PIP 40:4

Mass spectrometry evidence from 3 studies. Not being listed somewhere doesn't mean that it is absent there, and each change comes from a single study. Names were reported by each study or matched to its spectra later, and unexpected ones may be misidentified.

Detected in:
A549-ACE2 cells (Homo sapiens); 1 study
brain (Mus musculus); 1 study
colon (Mus musculus); 1 study
heart (Mus musculus); 1 study
kidney (Mus musculus); 1 study
liver (Mus musculus); 1 study
lung (Mus musculus); 1 study
pancreas (Mus musculus); 1 study
skeletal muscle (Mus musculus); 1 study
small intestine (Mus musculus); 1 study
spleen (Mus musculus); 1 study
stomach (Mus musculus); 1 study
testis (Mus musculus); 1 study
white adipose tissue (Mus musculus); 1 study
embryonic fibroblasts (Mus musculus); 1 study
cerebral cortex (Mus musculus); 1 study

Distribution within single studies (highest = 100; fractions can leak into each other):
Mus musculus: brain 100, lung 78, spleen 63, liver 41, down to white adipose tissue 13

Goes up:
embryonic brain cortex of C57BL/6N mice; Mboat7 knockout vs heterozygous, at E11.5: 2.8× (n=3)
embryonic brain cortex of C57BL/6N mice; Mboat7 knockout vs heterozygous, at E12.5: 3× (n=3)
embryonic brain cortex of C57BL/6N mice; neural-specific (Sox1-Cre) Mboat7 knockout vs Sox1-Cre heterozygous, at E12.5: 3.3× (n=4)
embryonic brain cortex of C57BL/6N mice; Mboat7 knockout vs heterozygous, at E13.5: 4.4× (n=6)
embryonic brain cortex of C57BL/6N mice; neural-specific (Sox1-Cre) Mboat7 knockout vs Sox1-Cre heterozygous, at E13.5: 4.2× (n=3)

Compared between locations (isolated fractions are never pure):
Mus musculus; liver vs brain: 2.4× lower (n=3)
Mus musculus; white adipose tissue vs liver: 3.2× lower (n=3)